## MFSD12 Major facilitator superfamily domain-containing protein 12, Homo sapiens

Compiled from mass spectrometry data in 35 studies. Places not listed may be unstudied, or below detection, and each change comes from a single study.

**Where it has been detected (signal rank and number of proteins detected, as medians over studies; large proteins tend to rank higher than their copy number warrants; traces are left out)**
SK-MEL-2 cells [no. 1200 of 8000 (1 study)]
OMM2.3 cells [no. 1300 of 3300 (1 study)]
microglia [no. 2000 of 7200 (1 study)]
monocyte-derived macrophages [no. 1800 of 5700 (3 studies, 460 to 3900)]
LM3 cells [no. 2200 of 5300 (1 study)]
melanoma cells [no. 3000 of 7400 (1 study)]
iPSC-derived macrophages [no. 3200 of 6100 (2 studies, 1400 to 5100)]
SK-MEL-28 cells [no. 4700 of 11000 (1 study)]
liver sinusoidal endothelial cells [no. 4000 of 6800 (1 study)]
hepatic stellate cells [no. 4100 of 6400 (1 study)]
germinal vesicle oocytes [no. 4100 of 6000 (1 study)]
IMR-90 cells [no. 4600 of 7500 (1 study)]
Huh7 cells [no. 4200 of 6200 (1 study)]
MV4-11 cells [no. 5300 of 8400 (2 studies, 4100 to 6500)]
cultured cancer cells [no. 5400 of 8300 (1 study)]

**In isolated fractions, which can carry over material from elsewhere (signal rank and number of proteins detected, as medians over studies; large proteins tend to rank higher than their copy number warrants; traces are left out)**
A549 cells, late endosomes (Homo sapiens with Influenza A virus) [no. 790 of 7200 (1 study)]
SK-N-AS cells, plasma membrane [no. 870 of 4400 (1 study)]
NBL-S cells, plasma membrane [no. 1100 of 4800 (1 study)]
SH-SY5Y cells, plasma membrane [no. 1400 of 4600 (1 study)]

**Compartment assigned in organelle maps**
endoplasmic reticulum (UniProt gives melanosome membrane and lysosome) [SGBS adipocytes]

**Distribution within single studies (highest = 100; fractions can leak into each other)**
skin cancer cell lines 100, central nervous system cancer cell lines 42, breast cancer cell lines 24, thyroid cancer cells 24, down to haematopoietic and lymphoid cancer cell lines 14
hCMEC/D3 cells plasma membrane 100, hCMEC/D3 cells crude membranes 65, HBMEC/ciB cells plasma membrane 36, HBMEC/ciB cells crude membranes 31
SK-MEL-1 cells 100, G-361 cells 85, SH-4 cells 53, SK-MEL-3 cells 20, down to RPMI-7951 cells 15

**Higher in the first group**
cultured human cells; FBL knockdown vs scrambled control, 96 h: 1.5× (n=3)
embryoid bodies differentiated from human HS980 embryonic stem cells vs human HS980 embryonic stem cells; embryoid body differentiation vs undifferentiated stem cells: 2.1× (n=3)
human gingival fibroblasts cultured in vitro; HSV-1 infection 72 h vs 0 h: 1.8× (n=3)
human HEK293 cells; ATP5F1B knockout vs wild type: quantified only in ATP5F1B KO (n=3)
chronically BRAF-inhibitor adapted human K029A melanoma cells; pitavastatin (24 h) vs DMSO, in LacZ-expressing cells: 1.4× (n=3)
human MDA-MB-231 breast cancer cells; WEHI-092 (10 µM, 24 h) vs DMSO: 1.5× (n=5)
human MDA-MB-231 breast cancer cells; WEHI-092 (24 h) vs DMSO: 1.5× (n=5)
human NCI-H1944 lung adenocarcinoma cells; IFN-γ (48 h) vs no IFN-γ, both with PTP4A1 siRNA: 1.5× (n=3)
human OMM2.5 uveal melanoma cells expressing Cas9 with a doxycycline-inducible CDS2 sgRNA; doxycycline-induced CDS2 knockout vs DMSO vehicle: 2× (n=3)

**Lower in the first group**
mitochondria isolated from human HEK293T cells; CRISTA (SMIM26) knockout vs scramble control: 1.9× (n=4)
immature hepatocytes (day 16 of differentiation) derived from human embryonic stem cells; HNF4A DNA-binding domain deletion vs wild type, at day 16: 1.6× (n=4)

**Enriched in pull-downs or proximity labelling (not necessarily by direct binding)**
anti-galectin-9 immunoprecipitates from human monocyte-derived dendritic cells vs anti-IgG isotype control immunoprecipitates from human monocyte-derived dendritic cells; galectin-9 IP vs isotype IgG IP: quantified only in Gal9 IP (n=3)

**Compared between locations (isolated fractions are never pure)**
Homo sapiens A549 cells; late vs early endosomes, infected without amphotericin B: 4.8× higher (n=3)
Homo sapiens plasma membrane; HBMEC/ciB vs hCMEC/D3 plasma membrane: 2.8× lower (n=3)